Title: Bos taurus PPME1 (Protein phosphatase methylesterase 1)

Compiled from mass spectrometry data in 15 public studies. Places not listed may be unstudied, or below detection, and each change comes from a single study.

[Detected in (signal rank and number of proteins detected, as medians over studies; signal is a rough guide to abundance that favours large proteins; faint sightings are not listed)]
myoblasts: #730 of 4800 (1 study)
arcuate nucleus: #780 of 4300 (1 study)
submandibular gland: #740 of 3100 (1 study)
vitreous humor: #630 of 1200 (1 study)
cumulus cells: #940 of 2100 (1 study)
MDBK cells: #1100 of 3100 (1 study)
MDBK cells (Bos taurus with Caprine alphaherpesvirus 1): #1200 of 3100 (1 study)
anterior pituitary: #1300 of 3800 (1 study)
kidney: #1800 of 5200 (1 study)
granulosa cells: #1600 of 4100 (1 study)
rumen epithelium: #1400 of 3000 (1 study)
endometrial epithelial cells: #1100 of 1700 (1 study)
blastocyst: #1400 of 2300 (1 study)
testis: #2600 of 4400 (1 study)

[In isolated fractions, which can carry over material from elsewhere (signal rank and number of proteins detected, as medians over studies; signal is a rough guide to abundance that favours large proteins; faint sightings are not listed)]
vitreous humor, extracellular vesicles: #200 of 970 (1 study)
lens cortex, insoluble fraction: #350 of 1200 (1 study)

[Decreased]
corpus luteum of German Fleckvieh dairy cows; estrous cycle day 8-12 vs day 5-7: 1.6x (n=8)

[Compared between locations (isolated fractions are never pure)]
insoluble fraction of lens cortex fiber cells from bovine lenses; outer cortex region 1 vs outer cortex region 2: 2.7x lower (n=4)